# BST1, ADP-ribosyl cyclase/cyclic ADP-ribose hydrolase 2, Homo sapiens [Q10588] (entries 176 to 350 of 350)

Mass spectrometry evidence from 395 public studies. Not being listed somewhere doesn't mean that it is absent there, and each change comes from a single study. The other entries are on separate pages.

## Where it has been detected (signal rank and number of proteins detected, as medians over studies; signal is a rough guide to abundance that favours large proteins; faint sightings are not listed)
* breast tumor  no. 3500 of 6700 (1 study)
* PLB-985 cells  no. 3300 of 5900 (1 study)
* MM6 cells  no. 3300 of 5900 (1 study)
* MV4-11 cells  no. 3500 of 6600 (2 studies, 2500 to 4500)
* MOLM-13 cells  no. 3800 of 7600 (2 studies, 3700 to 3800)
* skin tumor  no. 3500 of 6500 (1 study)
* colon organoids  no. 3600 of 6800 (1 study)
* SIG-M5 cells  no. 3300 of 5800 (1 study)
* skin-derived mast cells  no. 2800 of 4100 (1 study)
* dermal microvascular endothelial cells  no. 3600 of 6500 (1 study)
* medulloblastoma tumor  no. 4100 of 8300 (1 study)
* TIG-3 cells  no. 3700 of 6700 (1 study)
* heart  no. 3000 of 4400 (1 study)
* cerebral cortex  no. 3600 of 6100 (2 studies, 3500 to 3600)
* GAMG cells  no. 3700 of 6600 (1 study)
* kidney cortex  no. 3600 of 6200 (1 study)
* HLE-B3 cells  no. 3200 of 4600 (1 study)
* A549 cells  no. 4100 of 7300 (13 studies, middle half 3500 to 4500)
* mesangial cells  no. 3900 of 6800 (1 study)
* placenta barrier model  no. 4000 of 7000 (1 study)
* iPSC-derived cardiomyocytes  no. 4500 of 8800 (2 studies, 1900 to 7000)
* exocrine pancreas parenchyma  no. 3700 of 5900 (1 study)
* DKFZ-BT40 cells  no. 3700 of 5600 (1 study)
* kidney tubular epithelial cells  no. 4700 of 9200 (1 study)
* fibroblasts (Homo sapiens with Human betaherpesvirus 5)  no. 4100 of 6900 (1 study)
* medulloblastoma  no. 4300 of 7700 (2 studies, 4000 to 4600)
* heart left ventricle  no. 4100 of 6800 (2 studies, 3600 to 4600)
* ovarian tumor  no. 4300 of 7300 (3 studies, 2400 to 4800)
* jejunal enterocytes  no. 4000 of 6200 (1 study)
* pancreatic neuroendocrine neoplasm  no. 4200 of 7000 (1 study)
* granulosa cells  no. 3800 of 5700 (1 study)
* EA.hy926 cells  no. 4500 of 7900 (2 studies, 4300 to 4700)
* Ewing sarcoma cells  no. 4400 of 7300 (1 study)
* SUM159PT cells  no. 3800 of 5500 (1 study)
* OCI-AML5 cells  no. 4000 of 5900 (1 study)
* SU.86.86 cells  no. 4600 of 7900 (1 study)
* umbilical vein endothelial cells  no. 4300 of 6500 (1 study)
* choroid plexus organoids  no. 4400 of 6300 (1 study)
* fibroblasts (Homo sapiens with human cytomegalovirus)  no. 4500 of 6600 (1 study)
* glioma stem cells  no. 4700 of 7000 (1 study)
* brain endothelial cells  no. 5200 of 8500 (1 study)
* SK-MEL-28 cells  no. 5900 of 11000 (1 study)
* osteoblasts  no. 4900 of 7100 (1 study)
* fibroblasts (Homo sapiens with Murine respirovirus)  no. 5000 of 7300 (1 study)
* MDA-MB-468 cells  no. 6200 of 11000 (1 study)
* A375 cells  no. 6200 of 9000 (1 study)

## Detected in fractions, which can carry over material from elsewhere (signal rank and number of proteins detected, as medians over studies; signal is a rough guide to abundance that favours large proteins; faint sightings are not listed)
* K562 cells, SMA-resistant membranes  no. 27 of 710 (1 study)
* HL-60 cells, SMA-resistant membranes  no. 41 of 1400 (1 study)
* neutrophils, neutrophil extracellular traps  no. 69 of 640 (1 study)
* amniotic fluid, extracellular vesicles  no. 160 of 3400 (3 studies, 42 to 240)
* CD14+ monocytes, cell surface  no. 66 of 500 (1 study)
* iPSC-derived cardiac fibroblast matrix, decellularized extracellular matrix  no. 340 of 5700 (1 study)
* A549 cells, late endosomes (Homo sapiens with Influenza A virus)  no. 390 of 7200 (1 study)
* foreskin fibroblasts, nucleus  no. 400 of 4500 (1 study)
* aortic valve, extracellular vesicles  no. 200 of 900 (1 study)
* ascites, extracellular vesicles  no. 360 of 2900 (1 study)
* bone marrow mesenchymal stromal cells, culture medium  no. 300 of 1900 (1 study)
* blood plasma, depleted of abundant proteins  no. 260 of 1300 (6 studies, 96 to 490)
* blood plasma, perchloric acid-soluble fraction  no. 190 of 660 (1 study)
* dermal fibroblasts, extracellular matrix  no. 290 of 1400 (1 study)
* stem cells from human exfoliated deciduous teeth, culture medium  no. 360 of 2100 (1 study)
* vascular smooth muscle cells, extracellular vesicles  no. 500 of 3900 (1 study)
* blood serum, depleted of abundant proteins  no. 260 of 980 (2 studies, 230 to 290)
* A549 cells, early endosomes (Homo sapiens with Influenza A virus)  no. 720 of 7400 (1 study)
* PLB-985 cells, extracellular vesicles  no. 330 of 1500 (1 study)
* PLB-985 cells, extracellular vesicles (Homo sapiens with Aspergillus fumigatus)  no. 330 of 1500 (1 study)
* adipocytes, extracellular vesicles  no. 270 of 920 (1 study)
* saliva, extracellular vesicles  no. 330 of 1100 (1 study)
* bronchoalveolar lavage fluid, depleted of abundant proteins  no. 340 of 1200 (2 studies, 190 to 490)
* virions (Human betaherpesvirus 5 with Homo sapiens)  no. 530 of 2800 (1 study)
* fibroblasts, mitochondria  no. 570 of 2300 (1 study)
* lung, extracellular vesicles  no. 520 of 1800 (1 study)
* ASC52telo cells, extracellular vesicles  no. 800 of 3700 (1 study)
* urine, extracellular vesicles  no. 760 of 2800 (2 studies, 670 to 840)
* engineered vascular tissue, soluble extract  no. 1300 of 8100 (1 study)
* brain white matter, myelin  no. 1100 of 4600 (1 study)
* cerebral cortex, microvessels  no. 1500 of 6100 (1 study)
* IMR-90 cells, insoluble fraction  no. 2000 of 7300 (1 study)

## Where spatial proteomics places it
* plasma membrane  MRC-5 cells, fibroblasts, HFFF2 cells, SGBS adipocytes, SGBS preadipocytes, THP-1 cells, A549 cells

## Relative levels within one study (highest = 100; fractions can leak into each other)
* thyroid cancer cells 100, skin cancer cell lines 24, autonomic ganglia cancer cell lines 21, pleura cancer cell lines 13, down to soft tissue cancer cell lines 3
* hCMEC/D3 cells plasma membrane 100, HBMEC/ciB cells plasma membrane 69, hCMEC/D3 cells crude membranes 53, HBMEC/ciB cells crude membranes 39
* BT-549 cells 100, HCC1937 cells 28, MDA-MB-231 cells 22, SUM185PE cells 19, down to MDA-MB-468 cells 15
* hepatic stellate cells 100, Kupffer cells 43, liver sinusoidal endothelial cells 5
* MM1 cells 100, THP-1 cells 88, OCI-AML2 cells 73, ML-2 cells 71, down to EOL-1 cells 4
* SK-MEL-1 cells 100, RPMI-7951 cells 40, A375 cells 26, G-361 cells 9, down to SK-MEL-3 cells 5
* COG-LL-394h cells 100, COG-LL-355h cells 58, KOPN-8 cells 31, DND-41 cells 31, down to MOLT-17 cells 1
* pelvis 100, vertebra 88, skull 45
* cancer-associated fibroblasts culture medium 100, colorectal cancer cell lines culture medium 64, lung cancer cell lines culture medium 28, pancreatic cancer cell lines culture medium 26
* NCI-H1975 cells culture medium 100, NCI-H1437 cells culture medium 21
* astrocytes membranes 100, GIN8 cells membranes 54
* pancreatic stellate cells 100, PANC-1 and stellate cell co-culture 26

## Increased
* gemcitabine (20 nM, 24 h) vs untreated [human A375 melanoma cells]: 1.6-fold (n=3)
* doxycycline-induced EWSR1-FLI1 knockdown vs untreated [human A673 Ewing sarcoma cells with doxycycline-inducible EWSR1-FLI1 shRNA]: 3.7-fold (n=3)
* osteogenic induction for 14 days vs growth medium (day 0), mock control cells [human ASC/TERT1 adipose-derived mesenchymal stem cells carrying an empty vector]: quantified only in mock day 14 (n=3)
* osteogenic induction for 14 days vs growth medium (day 0), control shRNA cells [human ASC/TERT1 adipose-derived mesenchymal stem cells carrying a control shRNA vector]: quantified only in shCtrl day 14 (n=3)
* 7 days storage vs immediate processing, citrate tube [large extracellular vesicles isolated from blood plasma of healthy adults]: 12-fold (n=3)
* 1 µM Compound X (18 h) vs DMSO vehicle [primary human intrahepatic cholangiocytes grown in culture]: 1.5-fold (n=3)
* 3 µM Compound X (18 h) vs DMSO vehicle [primary human intrahepatic cholangiocytes grown in culture]: 1.5-fold (n=3)
* inflamed Crohn's disease vs non-IBD control [colon mucosa from surgical resections of humans]: 2.8-fold (n=8)
* colorectal cancer vs adenoma [colorectal carcinoma tissue vs colorectal adenoma tissue]: 2.1-fold (n=30)
* 1% O2 vs 20% O2 for 7 days [primary human coronary artery endothelial cells cultured for 7 days]: 1.9-fold (n=5)
* cerebral amyloid angiopathy vs non-demented controls (Braak 0-3) [frontal cortex tissue homogenates from human donors]: 1.8-fold (n=5)
* HSV-1 infection 72 h vs 0 h [human gingival fibroblasts cultured in vitro]: 1.6-fold (n=3)
* replicative senescent vs proliferative [NP-40-insoluble fraction of human IMR90 lung fibroblasts]: 1.6-fold (n=4)
* replicative senescent vs proliferative, both ATP-supplemented [NP-40-insoluble fraction of human IMR90 lung fibroblasts]: 1.6-fold (n=4)
* serum starvation (0.01% FBS, 1 day) vs complete medium [proliferative early-passage human IMR90 lung fibroblasts]: 2.5-fold (n=3)
* induced hepatocytes vs iPSCs, both control [induced hepatocytes differentiated from human iPSCs in culture vs human induced pluripotent stem cells]: quantified only in iHep control (n=5)
* aneurysm tissue without thrombus vs control aorta [infrarenal abdominal aorta tissue from human adults]: 2.1-fold (n=5)
* pro-fibrotic conditions (no bFGF, higher seeding density) vs control (bFGF) [decellularized extracellular matrix deposited by iPSC-derived cardiac fibroblasts]: 3-fold (n=3)
* day 60 vs day 5 of maturation, cTnC D65A mutant [human iPSC-derived cardiomyocytes]: quantified only in D65A day 60 flat (n=3)
* day 17 of differentiation vs day 0 [human induced pluripotent stem cells differentiated into keratinocytes in culture]: 3.7-fold (n=5)
* day 11 of differentiation vs day 0 iPSCs [human Ff-I01 iPSCs differentiated into hepatocyte-like cells in 2D culture]: 3.5-fold (n=3)
* day 13 of differentiation vs day 0 iPSCs [human Ff-I01 iPSCs differentiated into hepatocyte-like cells in 2D culture]: 11-fold (n=3)
* day 17 of differentiation vs day 0 iPSCs [human Ff-I01 iPSCs differentiated into hepatocyte-like cells in 2D culture]: 19-fold (n=2)
* day 21 of differentiation vs day 0 iPSCs [human Ff-I01 iPSCs differentiated into hepatocyte-like cells in 2D culture]: 13-fold (n=3)
* basal-out suspension culture vs Matrigel culture, both in differentiation medium for 6 days [human jejunal enteroids derived from adult stem cells]: quantified only in Basal-out enteroids (n=4)
* apical-out suspension culture vs Matrigel culture, both in differentiation medium for 6 days [human jejunal enteroids derived from adult stem cells]: quantified only in Apical-out enteroids (n=4)
* severe alcohol-related hepatitis vs healthy liver [RIPA-soluble protein fraction of human liver tissue]: 2-fold (n=11)
* M2c (M-CSF, then IL-10) vs M1 (GM-CSF, then LPS and IFN-γ) [primary human monocyte-derived macrophages differentiated in vitro from blood CD14+ monocytes]: 2.1-fold (n=4)
* SETDB1 knockdown vs control siRNA, both with TGFb1 [conditioned medium of immortalized Duchenne muscular dystrophy human myotubes]: quantified only in siSETDB1 + TGFb (n=3)
* periodontitis vs periodontally healthy [whole saliva of adults aged 55-64 years]: 2.1-fold (n=15)
* 10 µM TBBPA vs DMSO (8 days) [in vitro differentiated human SGBS adipocytes]: 2.4-fold (n=4)
* 2 days after wounding vs 1 day after wounding [full-thickness skin biopsies from leg wounds of healthy older adults]: 1.6-fold (n=14)
* periprosthetic joint infection vs non-infectious arthroplasty failure [sonicate fluid from arthroplasty components removed at revision surgery from people]: 7.3-fold (n=24)
* doxycycline-induced EWSR1-FLI1 knockdown vs untreated [human TC-32 Ewing sarcoma cells with doxycycline-inducible EWSR1-FLI1 shRNA]: 1.8-fold (n=3)
* MVA infection (12 h) vs mock-infected (12 h) [PMA-differentiated human THP-1 macrophages]: 1.7-fold (n=2)
* MVA infection with cytosine arabinoside (12 h) vs mock-infected (12 h) [PMA-differentiated human THP-1 macrophages]: 1.6-fold (n=2)
* hTERT and SV40 T antigen immortalized vs wild type [human TIG-3 diploid fibroblasts]: 1.8-fold (n=4)
* 2% DMSO vs N2B27 medium without DMSO [human naive pluripotent stem cells differentiated in 2D culture toward trophectoderm]: 4.2-fold
* DON plus prostratin vs untreated [human U937 promonocytic cells]: 1.3-fold (n=3)
* reconditioning with whole blood vs decellularized [tissue-engineered human veins]: 5.8-fold (n=15)
* aging vs control [human WI-38 fibroblast cells]: 2.3-fold

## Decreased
* actinomycin D + nutlin-3a vs untreated [human A549 lung carcinoma cells (lysate)]: 2.5-fold (n=3)
* adrenocortical tumour vs normal adrenal tissue [adrenal gland tissue from children]: 2.8-fold (n=32)
* about 31-33 weeks vs about 20 weeks of gestation [albumin-depleted amniotic fluid from pregnant women]: 1.6-fold (n=7)
* about 31-33 weeks vs about 26 weeks of gestation [albumin-depleted amniotic fluid from pregnant women]: 1.3-fold (n=7)
* term vs second trimester gestation [extracellular vesicles isolated from human amniotic fluid]: 20-fold (n=6)
* activated platelet-rich plasma vs platelet-poor plasma [blood plasma fractions of elderly patients after depletion of abundant proteins]: 1.6-fold (n=32)
* triple-negative breast tumor vs matched adjacent non-tumor tissue [surgically resected breast tissue from patients with triple-negative breast cancer]: 3.2-fold (n=9)
* rosiglitazone vs solvent control [adipocytes differentiated in culture from stromal vascular fraction cells of human subcutaneous adipose tissue]: 1.8-fold (n=7)
* STIL vs FOXJ1-negative epithelium [laser-microdissected epithelial cells from human fallopian tube lesions and high-grade serous carcinoma]: 3.2-fold (n=8)
* Inflachromene (5 days) vs untreated [proliferative early-passage human IMR90 lung fibroblasts]: 1.6-fold (n=3)
* iPSC 201B7 vs parental dermal fibroblasts [human induced pluripotent stem cells 201B7 vs human dermal fibroblasts HDF1388 in culture]: 56-fold (n=3)
* passage 0 vs day 17 of differentiation [human induced pluripotent stem cells differentiated into keratinocytes in culture]: 1.7-fold (n=5)
* day 4 of differentiation vs day 0 iPSCs [human Ff-I01 iPSCs differentiated into hepatocyte-like cells in 2D culture]: 1.9-fold (n=2)
* large cell neuroendocrine carcinoma vs adenocarcinoma [early-stage non-small cell lung cancer tumours]: 1.4-fold (n=10)
* M2 macrophages vs monocytes [monocyte-derived myeloid cells from healthy human blood donors vs monocytes from healthy human blood donors]: 3.8-fold (n=3)
* interleukin-4 (M2a polarisation) vs M-CSF-only control [surface proteins of human monocyte-derived macrophages differentiated in culture from CD14+ blood monocytes]: 2.3-fold (n=2)
* IGF1 supplementation vs none, day 3 of differentiation [primary human myotubes differentiated in culture from skeletal muscle myoblasts in serum-free medium]: 2.4-fold (n=4)
* IGF1 supplementation vs none, day 5 of differentiation [primary human myotubes differentiated in culture from skeletal muscle myoblasts in serum-free medium]: 3.5-fold (n=4)
* IGF1 supplementation vs none, day 7 of differentiation [primary human myotubes differentiated in culture from skeletal muscle myoblasts in serum-free medium]: 2.8-fold (n=4)
* IGF1 supplementation vs none, day 8 of differentiation [primary human myotubes differentiated in culture from skeletal muscle myoblasts in serum-free medium]: 3-fold (n=4); this study has 3 more such comparisons
* PAR2 agonist AC 264613 (100 µM, 3 h) vs untreated [neutrophil extracellular traps released by human blood neutrophils]: 3.5-fold (n=3)
* rosiglitazone vs DMSO (8 days) [in vitro differentiated human SGBS adipocytes]: 1.7-fold (n=3)
* primary ciliary dyskinesia vs cystic fibrosis before therapy [sputum of adults and adolescents]: 2.1-fold (n=29)
* PMA-differentiated M0 macrophages vs undifferentiated THP-1 monocytes [PMA-differentiated human THP-1 macrophages vs human THP-1 cells]: 1.5-fold (n=3)

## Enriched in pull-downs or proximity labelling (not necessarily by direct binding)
* MSLN immunoprecipitation in wild-type vs MSLN knockout cells [anti-mesothelin immunoprecipitates from human NOMO-1 acute myeloid leukemia cells]: 41-fold (n=5)

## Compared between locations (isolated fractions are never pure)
* late vs early endosomes, infected without amphotericin B [Homo sapiens A549 cells]: 2.4-fold higher (n=3)
* adipocyte-fraction EVs vs stromal vascular fraction EVs [Homo sapiens extracellular vesicles]: 1.8-fold higher (n=11)
* anion exchange late peak vs protein extract [guanidine-HCl extracts of thoracic aortic aneurysm tissue from patients]: 12-fold lower (n=4)
* blood outgrowth endothelial cells vs umbilical vein endothelial cells, both untreated [Homo sapiens]: 4.7-fold higher (n=3)
* density fraction 4 (endo-lysosomal-enriched EVs) vs fraction 1 (plasma membrane-enriched EVs) [extracellular vesicles isolated by density gradient from postmortem brain tissue of individuals with Alzheimer's disease]: 2.4-fold lower (n=8)
* immune-enriched vs tumor-enriched cellular neighborhood [archival FFPE triple-negative breast cancer tissue, laser-microdissected cellular neighborhoods]: quantified only in immune-enriched (n=4)
* cancer-associated fibroblasts vs cancer cell lines [Homo sapiens]: 23-fold higher (n=3)
* P1 vs P2 subpopulation [small extracellular vesicles from human cardiac progenitor cell cultures, SEC-separated]: 1.8-fold higher (n=4)
* isolated cerebral vessels vs bulk cortical tissue [cortical brain tissue of healthy adult humans]: 6.1-fold higher (n=4)
* nuclear vs cytoplasmic fraction, mock-infected [Homo sapiens foreskin fibroblasts]: 52-fold higher (n=3)
* plasma membrane vs crude membrane in HBMEC/ciB cells [Homo sapiens HBMEC/ciB cells]: 1.6-fold higher (n=3)
* plasma membrane vs crude membrane in hCMEC/D3 cells [Homo sapiens hCMEC/D3 cells]: 1.7-fold higher (n=3)
* monocytes vs CD8+ T cells [Homo sapiens]: quantified only in Monocytes (n=4)
* stroma vs tumor epithelium [Homo sapiens]: 5.2-fold higher (n=15)
* RS4;11 B-ALL cells vs EBV B lymphoblastoid cells [Homo sapiens cell surface]: quantified only in RS4;11 (n=3)
* skull vs pelvis [Homo sapiens]: 2.1-fold lower (n=15)
* skull vs vertebra [Homo sapiens]: 1.9-fold lower (n=15)
* extracellular vesicles vs whole cell lysate [Homo sapiens trophectoderm stem cells]: quantified only in EVs (n=6)